## Phosphorylation sites in a Staphylococcus aureus pknB kinase deletion mutant versus wild type under acid stress

PknB (Stk1) is the eukaryote-like Ser/Thr kinase of Staphylococcus aureus, paired with the phosphatase Stp. Phosphopeptides from a pknB deletion mutant and from wild type, both incubated for three days in DMEM at pH 5.5, were enriched on Fe-NTA and measured by label-free mass spectrometry.

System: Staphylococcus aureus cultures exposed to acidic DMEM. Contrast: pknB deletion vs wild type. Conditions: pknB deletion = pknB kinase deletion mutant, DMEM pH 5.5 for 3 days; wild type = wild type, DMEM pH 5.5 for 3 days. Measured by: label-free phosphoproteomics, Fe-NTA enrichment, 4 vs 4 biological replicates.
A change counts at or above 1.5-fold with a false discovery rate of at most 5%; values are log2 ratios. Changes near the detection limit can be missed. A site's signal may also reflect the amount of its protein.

Of 389 phosphorylation sites tested, 15 were higher and 11 lower in “pknB deletion” than in “wild type”.

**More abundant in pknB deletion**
SAOUHSC_01582 Y133 Bacteriophage integrase [Q2FY83]	+2.1, 2/2 agree, q=0.03
SAOUHSC_02681 Y886 Nitrate reductase (quinone) [Q2FVM1]	+1.9, 4/4 agree, q=0.002
SAOUHSC_00115 Y225 Non-specific protein-tyrosine kinase [Q2G1K7]	+1.8, 2/2 agree, q=0.006
sspP T302 and/or T303 and/or Y304 Staphopain A [Q2G2R8]	+1.8, 3/3 agree, q=0.005
SAOUHSC_00326 T11 Deferrochelatase/peroxidase [Q2G130]	+1.6, 3/3 agree, q=0.01
SAOUHSC_02570 Y10 HTH araC/xylS-type domain-containing protein [Q2G2J4]	+1.5, 4/4 agree, q=0.03
SAOUHSC_00115 Y224 Non-specific protein-tyrosine kinase [Q2G1K7]	+1.5, 4/4 agree, q=0.02
SAOUHSC_01554 T2 PV83 orf 27-like protein [Q2FYB0]	+1.4, 3/3 agree, q=0.006
SAOUHSC_01554 Y10 PV83 orf 27-like protein [Q2FYB0]	+1.4, 3/3 agree, q=0.006
dnaA Y283 Chromosomal replication initiator protein DnaA [Q2G2H5]	+1.2, 2/2 agree, q=0.01
SAOUHSC_02033 T53 Phage tape measure protein [Q2FX65]	+1.0, 4/4 agree, q=0.02
SAOUHSC_02357 Y182 Threonylcarbamoyl-AMP synthase [Q2FWE2]	+1.0, 3/3 agree, q=0.04
SAOUHSC_01835 Y302 HAD family hydrolase [Q2FXJ9]	+1.0, 3/3 agree, q=0.02
gpmI S62 2,3-bisphosphoglycerate-independent phosphoglycerate mutase [Q2G029]	+0.9, 4/4 agree, q=0.02
SAOUHSC_01192 T92 Alkaline shock protein 23 [Q2FZ59]	+0.8, 4/4 agree, q=0.04

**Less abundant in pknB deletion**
SAOUHSC_01490 T4 DNA-binding protein HU, putative [Q2FYG2]	-2.3, 4/4 agree, q=0.006
gpsB T75 Cell cycle protein GpsB [Q2FYI5]	-2.2, 4/4 agree, q=0.002
qoxC S2 Probable quinol oxidase subunit 3 [Q2FZK1]	-2.0, 3/3 agree, q=0.01
rplS T11 Large ribosomal subunit protein bL19 [Q2FZ42]	-1.9, 2/2 agree, q=0.01
SAOUHSC_01199 T2 3-oxoacyl-[acyl-carrier-protein] reductase [Q2FZ53]	-1.6, 4/4 agree, q=0.002
fusA S6 Elongation factor G [Q2G0N1]	-1.6, 4/4 agree, q=0.005
glyA Y51 Serine hydroxymethyltransferase [Q2FWE5]	-1.4, 4/4 agree, q=0.006
rplS T2 Large ribosomal subunit protein bL19 [Q2FZ42]	-1.1, 3/3 agree, q=0.02
SAOUHSC_01819 T157 Putative universal stress protein SAOUHSC_01819 [Q2FXL6]	-1.0, 3/3 agree, q=0.03
SAOUHSC_00555 S111 Hydrolase, haloacid dehalogenase-like [Q2G0K5]	-0.8, 3/3 agree, q=0.02
SAOUHSC_01855 T151 UPF0478 protein SAOUHSC_01855 [Q2G247]	-0.7, 3/3 agree, q=0.04

Sites that fall include threonines on the cell-division protein GpsB (T75), ribosomal protein bL19 (T11, T2) and the DNA-binding protein HU. Several sites that rise are tyrosines on prophage-encoded proteins and on the protein-tyrosine kinase SAOUHSC_00115. The staphopain A site may partly reflect more protein, since staphopain A itself is raised in this mutant, and site intensities are not corrected for protein abundance.